Title: Danio rerio hmgcs1 – Hydroxymethylglutaryl-CoA synthase

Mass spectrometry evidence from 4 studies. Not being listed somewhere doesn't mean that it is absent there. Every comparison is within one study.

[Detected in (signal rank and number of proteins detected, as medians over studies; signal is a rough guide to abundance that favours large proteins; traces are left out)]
PAC2 cells | rank 360 of 6400 (1 study)
embryo | rank 4100 of 7700 (1 study)
liver | rank 3500 of 5200 (1 study)
larval trunk | rank 4400 of 6800 (1 study)

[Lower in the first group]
day 14 (stationary phase) vs day 8 (exponential phase), in zebrafish PAC2 embryonic cell line cultured cells: 2-fold (n=4)
day 28 (late stationary phase) vs day 4 (early exponential phase), in zebrafish PAC2 embryonic cell line cultured cells: 5.7-fold (n=3)
day 18 (early stationary phase) vs day 7 (mid-exponential phase), in zebrafish PAC2 embryonic cell line cultured cells: 3.7-fold (n=3)